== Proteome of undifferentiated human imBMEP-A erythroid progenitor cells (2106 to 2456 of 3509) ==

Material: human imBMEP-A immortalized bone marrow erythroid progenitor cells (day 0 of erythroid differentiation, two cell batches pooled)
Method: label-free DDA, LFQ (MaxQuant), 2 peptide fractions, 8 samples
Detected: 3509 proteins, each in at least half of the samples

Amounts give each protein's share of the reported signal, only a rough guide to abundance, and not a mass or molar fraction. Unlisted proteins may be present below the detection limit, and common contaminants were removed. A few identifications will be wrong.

Gene	Description	Amount (ppm)
L2HGDH	L-2-hydroxyglutarate dehydrogenase, mitochondrial	43
PDIA2	Protein disulfide-isomerase A2	43
GADD45GIP1	Large ribosomal subunit protein mL64	43
FAHD1	Oxaloacetate tautomerase FAHD1, mitochondrial	43
MACROD1	ADP-ribose glycohydrolase MACROD1	43
FLOT2	Flotillin-2	43
FOXK1	Forkhead box protein K1	43
NFS1	Cysteine desulfurase	43
AK4	Adenylate kinase 4, mitochondrial	43
EPHX1	Epoxide hydrolase 1	43
PRP4K	Serine/threonine-protein kinase PRP4 homolog	43
RPAP3	RNA polymerase II-associated protein 3	43
COPS7A	COP9 signalosome complex subunit 7a	43
MRPS5	Small ribosomal subunit protein uS5m	43
ATP6V1H	V-type proton ATPase subunit H	43
PPP2R5D	Serine/threonine-protein phosphatase 2A 56 kDa regulatory subunit delta isoform	43
WDR55	WD repeat-containing protein 55	42
MAGEB1	Melanoma-associated antigen B1	42
UBE2Z	Ubiquitin-conjugating enzyme E2 Z	42
HSDL2	Hydroxysteroid dehydrogenase-like protein 2	42
GSTM2	Glutathione S-transferase Mu 2	42
CCDC47	PAT complex subunit CCDC47	42
ZC3H4	Zinc finger CCCH domain-containing protein 4	42
ECPAS	Proteasome adapter and scaffold protein ECM29	42
PRKAG1	5'-AMP-activated protein kinase subunit gamma-1	42
GMPR	GMP reductase 1	42
RBMS1	RNA-binding motif, single-stranded-interacting protein 1	42
DCAF13	DDB1- and CUL4-associated factor 13	42
RER1	Protein RER1	42
CYB5R1	NADH-cytochrome b5 reductase 1	42
XPNPEP3	Xaa-Pro aminopeptidase 3	42
SEC62	Translocation protein SEC62	42
PHGDH	D-3-phosphoglycerate dehydrogenase	42
MRPS9	Small ribosomal subunit protein uS9m	42
CWC27	Spliceosome-associated protein CWC27 homolog	41
UBE2S	Ubiquitin-conjugating enzyme E2 S	41
GTPBP2	GTP-binding protein 2	41
TFG	Protein TFG	41
BTK	Tyrosine-protein kinase BTK	41
WRNIP1	ATPase WRNIP1	41
ATAD3B	ATPase family AAA domain-containing protein 3B	41
BCS1L	Mitochondrial chaperone BCS1	41
MLF2	Myeloid leukemia factor 2	41
IFIT2	Interferon-induced protein with tetratricopeptide repeats 2	41
SHCBP1	SHC SH2 domain-binding protein 1	41
LAMP2	Lysosome-associated membrane glycoprotein 2	41
SCAF11	Protein SCAF11	41
PNISR	Arginine/serine-rich protein PNISR	41
ARMCX3	Armadillo repeat-containing X-linked protein 3	41
BABAM2	BRISC and BRCA1-A complex member 2	41
COIL	Coilin	41
NDUFS8	NADH dehydrogenase [ubiquinone] iron-sulfur protein 8, mitochondrial	41
CDC123	Translation initiation factor eIF2 assembly protein	40
TMEM30A	Cell cycle control protein 50A	40
CORO7	Coronin-7	40
POLR1A	DNA-directed RNA polymerase I subunit RPA1	40
ARPC1B	Actin-related protein 2/3 complex subunit 1B	40
TTC4	Tetratricopeptide repeat protein 4	40
MRPL4	Large ribosomal subunit protein uL4m	40
FAF2	FAS-associated factor 2	40
NR2C2AP	Nuclear receptor 2C2-associated protein	40
ADAT2	tRNA-specific adenosine deaminase 2	40
DUSP12	Dual specificity protein phosphatase 12	40
GNAS	Guanine nucleotide-binding protein G(s) subunit alpha isoforms short	40
GOLGA3	Golgin subfamily A member 3	40
VPS13C	Intermembrane lipid transfer protein VPS13C	40
RNF40	E3 ubiquitin-protein ligase BRE1B	40
BAG1	BAG family molecular chaperone regulator 1	40
LSM14A	Protein LSM14 homolog A	40
WDR70	WD repeat-containing protein 70	40
TMT1A	Thiol S-methyltransferase TMT1A	40
MNAT1	CDK-activating kinase assembly factor MAT1	39
DCAF7	DDB1- and CUL4-associated factor 7	39
MRPS35	Small ribosomal subunit protein mS35	39
TRIM33	E3 ubiquitin-protein ligase TRIM33	39
BOLA3	BolA-like protein 3	39
ERLIN1	Erlin-1	39
MPHOSPH6	M-phase phosphoprotein 6	39
GGA1	ADP-ribosylation factor-binding protein GGA1	39
SLC25A19	Mitochondrial thiamine pyrophosphate carrier	39
TDP2	Tyrosyl-DNA phosphodiesterase 2	39
LZTFL1	Leucine zipper transcription factor-like protein 1	39
MCCC2	Methylcrotonoyl-CoA carboxylase beta chain, mitochondrial	39
ZNF593	Zinc finger protein 593	39
SSBP3	Single-stranded DNA-binding protein 3	39
FNBP4	Formin-binding protein 4	39
NSUN4	5-cytosine rRNA methyltransferase NSUN4	39
PPP4R2	Serine/threonine-protein phosphatase 4 regulatory subunit 2	39
KNOP1	Lysine-rich nucleolar protein 1	38
CLASP2	CLIP-associating protein 2	38
MYL4	Myosin light chain 4	38
NELFB	Negative elongation factor B	38
TIMM22	Mitochondrial import inner membrane translocase subunit Tim22	38
POR	NADPH--cytochrome P450 reductase	38
GEMIN2	Gem-associated protein 2	38
HIBCH	3-hydroxyisobutyryl-CoA hydrolase, mitochondrial	38
SUMO1	Small ubiquitin-related modifier 1	38
NOM1	Nucleolar MIF4G domain-containing protein 1	38
ORC2	Origin recognition complex subunit 2	38
BPNT1	3'(2'),5'-bisphosphate nucleotidase 1	38
CHLSN	Protein cholesin	38
KIF23	Kinesin-like protein KIF23	38
MRPL15	Large ribosomal subunit protein uL15m	38
SURF4	Surfeit locus protein 4	38
C3	Complement C3	38
DHX29	ATP-dependent RNA helicase DHX29	37
ORC5	Origin recognition complex subunit 5	37
RILP	Rab-interacting lysosomal protein	37
GNPNAT1	Glucosamine 6-phosphate N-acetyltransferase	37
RAB27A	Ras-related protein Rab-27A	37
THOC7	THO complex subunit 7	37
PAWR	PRKC apoptosis WT1 regulator protein	37
NRBP1	Nuclear receptor-binding protein	37
NSFL1C	NSFL1 cofactor p47	37
PTPN1	Tyrosine-protein phosphatase non-receptor type 1	37
AGTRAP	Type-1 angiotensin II receptor-associated protein	37
DNAJC17	DnaJ homolog subfamily C member 17	37
CPSF4	Cleavage and polyadenylation specificity factor subunit 4	37
DECR2	Peroxisomal 2,4-dienoyl-CoA reductase [(3E)-enoyl-CoA-producing]	37
C8orf33	UPF0488 protein C8orf33	37
ESYT2	Extended synaptotagmin-2	37
TRMT1L	tRNA (guanine(27)-N(2))-dimethyltransferase	37
HMOX2	Heme oxygenase 2	37
NDUFA7	NADH dehydrogenase [ubiquinone] 1 alpha subcomplex subunit 7	37
PEF1	Peflin	37
FXR2	RNA-binding protein FXR2	37
GPN1	GPN-loop GTPase 1	37
SIL1	Nucleotide exchange factor SIL1	37
ACBD3	Golgi resident protein GCP60	37
MAIP1	m-AAA protease-interacting protein 1, mitochondrial	37
RBM26	RNA-binding protein 26	37
NCEH1	Neutral cholesterol ester hydrolase 1	37
SLX9	Ribosome biogenesis protein SLX9 homolog	36
FKBP15	FK506-binding protein 15	36
NSUN5	28S rRNA (cytosine-C(5))-methyltransferase	36
ATP6V0D1	V-type proton ATPase subunit d 1	36
PRKAA1	5'-AMP-activated protein kinase catalytic subunit alpha-1	36
ADPGK	ADP-dependent glucokinase	36
RACGAP1	Rac GTPase-activating protein 1	36
SEC11A	Signal peptidase complex catalytic subunit SEC11A	36
TRIM23	E3 ubiquitin-protein ligase TRIM23	36
RPP40	Ribonuclease P protein subunit p40	36
MRPS25	Small ribosomal subunit protein mS25	36
MAPKAPK3/MAPKAPK2	MAP kinase-activated protein kinase 3	36
PSMG4	Proteasome assembly chaperone 4	36
NARS2	Asparaginyl-tRNA synthetase	36
DTD1	D-aminoacyl-tRNA deacylase 1	36
GMFB	Glia maturation factor beta	36
PDXK	Pyridoxal kinase	36
BROX	BRO1 domain-containing protein BROX	36
BUB1B	Mitotic checkpoint serine/threonine-protein kinase BUB1 beta	36
IRF2BP2	Interferon regulatory factor 2-binding protein 2	36
SAR1B	Small COPII coat GTPase SAR1B	36
AHNAK	Neuroblast differentiation-associated protein AHNAK	36
NDUFC2/NDUFC2-KCTD14	NADH dehydrogenase [ubiquinone] 1 subunit C2	35
CSTF2T	Cleavage stimulation factor subunit 2 tau variant	35
HDGFL2	Hepatoma-derived growth factor-related protein 2	35
ISYNA1	Inositol-3-phosphate synthase 1	35
TIMM23/TIMM23B	Mitochondrial import inner membrane translocase subunit Tim23	35
THOC2	THO complex subunit 2	35
PPM1A	Protein phosphatase 1A	35
UFC1	Ubiquitin-fold modifier-conjugating enzyme 1	35
ARIH2	E3 ubiquitin-protein ligase ARIH2	35
CUTC	Copper homeostasis protein cutC homolog	35
TP53RK	EKC/KEOPS complex subunit TP53RK	35
ZMPSTE24	CAAX prenyl protease 1 homolog	35
EPS15L1	Epidermal growth factor receptor substrate 15-like 1	35
KIF5B	Kinesin-1 heavy chain	35
SKIC3	Superkiller complex protein 3	35
COQ8A	Atypical kinase COQ8A, mitochondrial	35
DPH1	2-(3-amino-3-carboxypropyl)histidine synthase subunit 1	35
ROMO1	Reactive oxygen species modulator 1	35
LYRM4	LYR motif-containing protein 4	35
LIG3	DNA ligase 3	35
RPL22L1	Ribosomal protein eL22-like	35
PDS5A	Sister chromatid cohesion protein PDS5 homolog A	35
UQCC2	Ubiquinol-cytochrome c reductase complex assembly factor 2	35
RIOX1	Ribosomal oxygenase 1	35
TRIM65	E3 ubiquitin-protein ligase TRIM65	35
AGPAT5	1-acyl-sn-glycerol-3-phosphate acyltransferase epsilon	34
WDFY1	WD repeat and FYVE domain-containing protein 1	34
ATL3	Atlastin-3	34
ASDURF	ASNSD1 upstream open reading frame protein	34
CWF19L1	CWF19-like protein 1	34
TRMT5	tRNA (guanine(37)-N(1))-methyltransferase	34
PPP1R10	Serine/threonine-protein phosphatase 1 regulatory subunit 10	34
POP1	Ribonucleases P/MRP protein subunit POP1	34
ABCF3	ATP-binding cassette sub-family F member 3	34
IKBKG	NF-kappa-B essential modulator	34
REPIN1	DNA-binding protein REPIN1	34
SLC18B1	MFS-type transporter SLC18B1	34
CNOT9	CCR4-NOT transcription complex subunit 9	34
PITX1	Pituitary homeobox 1	34
HSD17B11	Estradiol 17-beta-dehydrogenase 11	34
FCF1	rRNA-processing protein FCF1 homolog	34
MKKS	Alternative protein MKKS	34
PPIP5K2	Inositol hexakisphosphate and diphosphoinositol-pentakisphosphate kinase 2	34
RAP2C	Ras-related protein Rap-2c	34
MYO1C	Unconventional myosin-Ic	34
RANBP3	Ran-binding protein 3	34
MRPS14	Small ribosomal subunit protein uS14m	34
KLC1	Kinesin light chain 1	34
PRC1	Protein regulator of cytokinesis 1	33
AKT2	RAC-beta serine/threonine-protein kinase	33
NECAP1	Adaptin ear-binding coat-associated protein 1	33
ZC3HC1	Zinc finger C3HC-type protein 1	33
ZCCHC8	Zinc finger CCHC domain-containing protein 8	33
NUBP2	Cytosolic Fe-S cluster assembly factor NUBP2	33
DCAF8	DDB1- and CUL4-associated factor 8	33
STAMBP	STAM-binding protein	33
CWC22	Pre-mRNA-splicing factor CWC22 homolog	33
RENBP	N-acylglucosamine 2-epimerase	33
DHX36	ATP-dependent DNA/RNA helicase DHX36	33
DCAF1	DDB1- and CUL4-associated factor 1	33
TPX2	Targeting protein for Xklp2	33
STXBP3	Syntaxin-binding protein 3	33
VPS51	Vacuolar protein sorting-associated protein 51 homolog	33
CHMP2B	Charged multivesicular body protein 2b	33
KIF11	Kinesin-like protein KIF11	33
MED20	Mediator of RNA polymerase II transcription subunit 20	33
SEC24B	Protein transport protein Sec24B	33
MRPL34	Large ribosomal subunit protein bL34m	33
UBE2T	Ubiquitin-conjugating enzyme E2 T	32
EDC3	Enhancer of mRNA-decapping protein 3	32
PTBP3	Polypyrimidine tract-binding protein 3	32
GMPR2	GMP reductase 2	32
ARFIP1	Arfaptin-1	32
TIMM21	Mitochondrial import inner membrane translocase subunit Tim21	32
YTHDC1	YTH domain-containing protein 1	32
MIOS	GATOR2 complex protein MIOS	32
LRRC57	Leucine-rich repeat-containing protein 57	32
POLR1B	DNA-directed RNA polymerase I subunit RPA2	32
SHTN1	Shootin-1	32
ABCB7	Iron-sulfur clusters transporter ABCB7, mitochondrial	32
VIM	Vimentin	32
FLII	Protein flightless-1 homolog	32
ZCCHC3	Zinc finger CCHC domain-containing protein 3	32
NDUFAF3	NADH dehydrogenase [ubiquinone] 1 alpha subcomplex assembly factor 3	32
WNK1	Serine/threonine-protein kinase WNK1	32
PUM1	Pumilio homolog 1	32
NQO2	Ribosyldihydronicotinamide dehydrogenase [quinone]	32
TRMT2A	tRNA (uracil-5-)-methyltransferase homolog A	32
SARS2	Serine--tRNA ligase, mitochondrial	32
SNRNP27	U4/U6.U5 small nuclear ribonucleoprotein 27 kDa protein	32
SDCBP	Syntenin-1	32
CDK5	Cyclin-dependent kinase 5	32
YJU2	Splicing factor YJU2	32
NDUFB9	NADH dehydrogenase [ubiquinone] 1 beta subcomplex subunit 9	32
ABRAXAS2	BRISC complex subunit Abraxas 2	32
SEPHS1	Selenide, water dikinase 1	31
SPNS1	Protein spinster homolog 1	31
MRM3	rRNA methyltransferase 3, mitochondrial	31
HMGN1	Non-histone chromosomal protein HMG-14	31
STRN3	Striatin-3	31
TOX4	TOX high mobility group box family member 4	31
MTA1	Metastasis-associated protein MTA1	31
VAMP7	Vesicle-associated membrane protein 7	31
P4HB	Protein disulfide-isomerase	31
SFSWAP	Splicing factor, suppressor of white-apricot homolog	31
USP39	Ubiquitin carboxyl-terminal hydrolase 39	31
TMED4	Transmembrane emp24 domain-containing protein 4	31
FBXO22	F-box only protein 22	31
GLIPR2	Golgi-associated plant pathogenesis-related protein 1	31
RABGGTA	Geranylgeranyl transferase type-2 subunit alpha	31
NIPSNAP3A	Protein NipSnap homolog 3A	31
ENOPH1	Enolase-phosphatase E1	31
PLIN2	Perilipin-2	31
NADK2	NAD kinase 2, mitochondrial	31
NSMCE2	E3 SUMO-protein ligase NSE2	31
BOLA2	BolA-like protein 2	31
CHD1	Chromodomain-helicase-DNA-binding protein 1	31
WDR26	WD repeat-containing protein 26	31
GSTZ1	Maleylacetoacetate isomerase	31
CGGBP1	CGG triplet repeat-binding protein 1	31
MAD1L1	Mitotic spindle assembly checkpoint protein MAD1	31
RABL6	Rab-like protein 6	31
AMPD2	AMP deaminase 2	31
HSD17B12	Very-long-chain 3-oxoacyl-CoA reductase	31
LYRM7	Complex III assembly factor LYRM7	31
TRMT112	Multifunctional methyltransferase subunit TRM112-like protein	31
ATAD1	Outer mitochondrial transmembrane helix translocase	30
CENPB	Major centromere autoantigen B	30
GPATCH11	G patch domain-containing protein 11	30
GFER	FAD-linked sulfhydryl oxidase ALR	30
CNOT3	CCR4-NOT transcription complex subunit 3	30
BUD23	18S rRNA (guanine-N(7))-methyltransferase	30
ZMYND8	MYND-type zinc finger-containing chromatin reader ZMYND8	30
MRPS18A	Large ribosomal subunit protein mL66	30
MRPS21	Small ribosomal subunit protein bS21m	30
SCAMP2	Secretory carrier-associated membrane protein 2	30
DYNLL2	Dynein light chain 2, cytoplasmic	30
SLC43A1	Large neutral amino acids transporter small subunit 3	30
TAL1	T-cell acute lymphocytic leukemia protein 1	30
IRF6	Interferon regulatory factor 6	30
SNAPIN	SNARE-associated protein Snapin	30
UBE2E2	Ubiquitin-conjugating enzyme E2 E2	30
BRAT1	Integrator complex assembly factor BRAT1	30
RNASEH2A	Ribonuclease H2 subunit A	30
RTCA	RNA 3'-terminal phosphate cyclase	30
HMG20A	High mobility group protein 20A	30
CHCHD6	MICOS complex subunit MIC25	30
SYF2	Pre-mRNA-splicing factor SYF2	30
TUT1	Speckle targeted PIP5K1A-regulated poly(A) polymerase	30
NDRG3	Protein NDRG3	30
TTC27	Tetratricopeptide repeat protein 27	30
EED	Polycomb protein EED	30
USP24	Ubiquitin carboxyl-terminal hydrolase 24	30
SEC23IP	SEC23-interacting protein	30
HDHD5	Haloacid dehalogenase-like hydrolase domain-containing 5	30
RDH14	Retinol dehydrogenase 14	29
NTPCR	Cancer-related nucleoside-triphosphatase	29
SEC24A	Protein transport protein Sec24A	29
COA7	Cytochrome c oxidase assembly factor 7	29
KRR1	KRR1 small subunit processome component homolog	29
DHRS11	Dehydrogenase/reductase SDR family member 11	29
OGFOD1	Prolyl 3-hydroxylase OGFOD1	29
CDC42EP1	Cdc42 effector protein 1	29
RPS19BP1	Active regulator of SIRT1	29
KLF1	Krueppel-like factor 1	29
GOPC	Golgi-associated PDZ and coiled-coil motif-containing protein	29
RSF1	Remodeling and spacing factor 1	29
CTCF	Transcriptional repressor CTCF	29
UTP23	rRNA-processing protein UTP23 homolog	29
GTF3C3	General transcription factor 3C polypeptide 3	29
MBD3	Methyl-CpG-binding domain protein 3	29
ISCA1	Iron-sulfur cluster assembly 1 homolog, mitochondrial	29
OSBPL8	Oxysterol-binding protein-related protein 8	29
PRKRA	Interferon-inducible double-stranded RNA-dependent protein kinase activator A	29
CTSE	Cathepsin E	29
SCAF1	Splicing factor, arginine/serine-rich 19	29
NARF	Nuclear prelamin A recognition factor	29
PC	Pyruvate carboxylase, mitochondrial	29
APOBEC3C	DNA dC->dU-editing enzyme APOBEC-3C	29
GOLPH3	Golgi phosphoprotein 3	29
ACTR5	Actin-related protein 5	29
CCNK	Cyclin-K	29
C15orf40	UPF0235 protein C15orf40	29
SNX27	Sorting nexin-27	28
XPO6	Exportin-6	28
GTF2H2C/GTF2H2	General transcription factor IIH subunit 2-like protein	28
RRP36	Ribosomal RNA processing protein 36 homolog	28
TAF10	Transcription initiation factor TFIID subunit 10	28
WDR46	WD repeat-containing protein 46	28
MCMBP	Mini-chromosome maintenance complex-binding protein	28
PRKAR2B	cAMP-dependent protein kinase type II-beta regulatory subunit	28
FLOT1	Flotillin-1	28
NUP210	Nuclear pore membrane glycoprotein 210	28
TNFAIP8	Tumor necrosis factor alpha-induced protein 8	28
NCLN	BOS complex subunit NCLN	28
RAD21	Double-strand-break repair protein rad21 homolog	28
AKR7A3	Aldo-keto reductase family 7 member A3	28